Title: gltI – Glutamate/aspartate periplasmic binding protein, Klebsiella pneumoniae [A6T6B0]

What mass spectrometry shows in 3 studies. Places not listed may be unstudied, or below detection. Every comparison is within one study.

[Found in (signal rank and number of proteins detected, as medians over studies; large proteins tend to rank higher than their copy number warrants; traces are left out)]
• cultured cells — no. 410 of 1700 (3 studies, 280 to 640)

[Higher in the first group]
• resistant vs sensitive strain, both grown with 5.8 µmol/L PaDBS1R1 — PaDBS1R1-resistant Klebsiella pneumoniae grown in LB medium vs PaDBS1R1-sensitive Klebsiella pneumoniae grown in LB medium — 9.4-fold (n=3)

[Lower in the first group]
• PaDBS1R1 (5.8 µmol/L) vs untreated, in sensitive strain — PaDBS1R1-sensitive Klebsiella pneumoniae grown in LB medium — 5.7-fold (n=3)